Title: BT_0970 (D-ribitol-5-phosphate phosphatase) in Bacteroides thetaiotaomicron

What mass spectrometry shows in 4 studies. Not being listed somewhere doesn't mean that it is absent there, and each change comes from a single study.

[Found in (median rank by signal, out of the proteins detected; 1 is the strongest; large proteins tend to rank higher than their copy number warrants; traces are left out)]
- cultured cells (Bacteroides thetaiotaomicron with Agathobacter rectalis) | no. 790 of 2000 (1 study)
- cultured cells | no. 800 of 1900 (4 studies, 260 to 1000)

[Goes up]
- Bacteroides thetaiotaomicron VPI-5482 cultures in minimal medium; egg-white protein vs yeast protein as sole carbon source: 3.2-fold (n=4)
- whole cells of Bacteroides thetaiotaomicron VPI-5482; rokA (glucokinase) deletion vs wild type: 3.4-fold (n=5)
- whole cells of Bacteroides thetaiotaomicron VPI-5482; rokA deletion in ppGpp0 background vs ppGpp0 alone: 3.5-fold (n=6)

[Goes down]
- Bacteroides thetaiotaomicron VPI-5482 cultures in minimal medium; mucin vs glucose as sole carbon source: 1.5-fold (n=3)
- Bacteroides thetaiotaomicron VPI-5482 cultures in minimal medium; soy protein vs glucose as sole carbon source: 1.7-fold (n=3)
- Bacteroides thetaiotaomicron VPI-5482 cultures in minimal medium; yeast protein vs glucose as sole carbon source: 4.9-fold (n=3)